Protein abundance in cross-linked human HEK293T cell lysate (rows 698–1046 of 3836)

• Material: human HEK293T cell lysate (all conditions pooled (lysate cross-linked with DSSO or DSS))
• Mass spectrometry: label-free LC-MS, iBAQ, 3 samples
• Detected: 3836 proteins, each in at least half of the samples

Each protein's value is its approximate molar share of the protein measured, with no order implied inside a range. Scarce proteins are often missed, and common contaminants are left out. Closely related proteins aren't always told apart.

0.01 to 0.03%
• ABCF1
• ABCF2
• ABHD14B
• ACOT7
• ACTN1
• ADK
• ADRM1
• AGL
• AHCYL1
• AIP
• AK6
• AKR7A2
• ALDH7A1
• AMOT
• ANXA11
• ANXA4
• AP1M1
• API5
• ARCN1
• ARPC1B
• ARPC3
• ARPC4
• ASF1A
• ATP6V1B2
• BAG6
• BCLAF1
• BDH2
• BID
• BUB3
• BYSL
• BZW2
• C1QBP
• CALU
• CAPN2
• CAPZA2
• CARM1
• CCS
• CD2BP2
• CDC123
• CDK6
• CFL2
• CIAPIN1
• CKMT1A
• CLIC4
• CLUH
• CMPK1
• CNDP2
• CNPY2
• COPG1
• COPS2
• COPS8
• CORO1C
• CPNE1
• CRABP2
• CRK
• CSNK2A2
• CUL4B
• CUTA
• CZIB
• DAZAP1
• DBN1
• DBNL
• DCPS
• DCTN1
• DCTN3
• DDI2
• DHFR
• DIS3
• DNAJB1
• DPH5
• DPP3
• DPY30
• DPYSL2
• DSTN
• DTYMK
• EDC4
• EEF1A2
• EEF1E1
• EFHD2
• EIF2A
• EIF2B1
• EIF2B2
• EIF2B4
• EIF4G2
• EIF5B
• ELAC2
• ENAH
• ENOPH1
• ENSA
• ENY2
• EXOSC2
• EXOSC5
• EXOSC8
• EZR
• FAIM
• FBL
• FHL1
• FLNA
• FLNB
• FUBP3
• FXR1
• GAMT
• GCLM
• GET3
• GFPT1
• GGCT
• GINS4
• GLRX3
• GLUL
• GMFB
• GNB1
• GNL3
• GON7
• GORASP2
• GRB2
• GRWD1
• GSS
• GSTM2
• GTPBP1
• H1-10
• H2AZ2/H2AZ1
• HDAC2
• HDDC3
• HDLBP
• HIKESHI
• HNRNPA0
• HNRNPAB
• HNRNPDL
• HNRNPR
• HS1BP3
• HSPA14
• HSPE1
• HTATSF1
• IDE
• IDI1
• IFT25
• IMPDH1
• JPT2
• KPNA4
• LAMTOR5
• LAP3
• LRRC47
• LRRC59
• LSM1
• LSM4
• LTV1
• LYAR
• MAD2L1
• MAGED2
• MAP2K1
• MAP2K2
• MAP4
• MAPK3
• MATR3
• MCMBP
• MCTS1
• MDH2
• METAP1
• MIEN1
• MPST
• MRTO4
• MSN
• MYH10
• NAE1
• NAPA
• NAXE
• NCDN
• NDRG1
• NDRG3
• NHP2
• NOB1
• NOSIP
• NRDC
• NTMT1
• NTPCR
• NUCKS1
• NUDT11/NUDT10/NUDT4/…
• NUP37
• OSGEP
• PABPN1
• PAFAH1B3
• PAK2
• PAPSS1
• PARP1
• PBDC1
• PBK
• PDCD2L
• PDCD4
• PDCD6
• PDCL3
• PDE12
• PDXK
• PEA15
• PEF1
• PEPD
• PES1
• PFKM
• PGLS
• PGM2
• PGM3
• PHF5A
• PIN4
• PIR
• PLIN3
• PMVK
• PNO1
• POLD1
• POLD2
• POLE3
• POLR1C
• POLR1D
• POLR2C
• POLR2E
• POLR2I
• POLR2K
• POP7
• PPP1CB
• PPP1R11
• PPP1R2/PPP1R2B
• PPP1R7
• PPP2R2A
• PPP6C
• PREP
• PRKAR2A
• PRKDC
• PRMT3
• PRPF31
• PRPF4
• PSMD8
• PSMD9
• PSME3IP1
• PSMF1
• PSMG3
• PTPN11
• PTRHD1
• PUF60
• PWP1
• PYCR3
• PYGB
• PYM1
• RAB10
• RAB14
• RAB5B
• RABGGTB
• RAP1GDS1
• RBM39
• RBM4
• RBX1
• RCC2
• RCN1
• RFC4
• RNASEH2C
• RNF114
• RNF181
• RPRD1A
• S100A13
• SAR1A
• SARNP
• SART3
• SCAMP3
• SCOC
• SEPTIN2
• SERPINB6
• SF1
• SF3A1
• SF3A2
• SF3B2
• SF3B6
• SGTA
• SH3BGRL
• SH3GL1
• SMN1
• SNU13
• SNW1
• SNX2
• SNX3
• SNX5
• SRPK1
• SRRM2
• SRRT
• SSRP1
• STAU1
• SUPT4H1
• SYAP1
• TARDBP
• TCEA1
• THOP1
• THRAP3
• TIPRL
• TMA16
• TP53
• TRA2B
• TRIP13
• TSEN15
• TTC1
• TUBA1C
• TUBB6
• TUBG1/TUBG2
• TWF1
• TXLNA
• TXNDC5
• TYMS
• U2AF2
• UAP1
• UBA5
• UBE2A
• UBE2O
• UBE2S
• UBE2T
• UGDH
• UPF1
• UROD
• USP7
• VAMP3
• VAT1
• VPS29
• WDR12
• XPNPEP1
• XPO5
• YTHDF2
• ZC3H15
• ZPR1
• ZRANB2

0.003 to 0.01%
• AKR1A1
• AKT1S1
• ARL1
• BUD31
• CARHSP1
• CDC5L
• CHMP4B
• DDAH1
• DYNC1H1
• GSR
• HNRNPH3
• HUWE1
• IGF2BP2
• KIF5B
• KIFBP
• NIT2
• PPID
• PTPA
• QPRT
• SNX12
• SRSF9
• TRIR
• TRMT1
• TRMT61A
• TSNAX
• VPS26A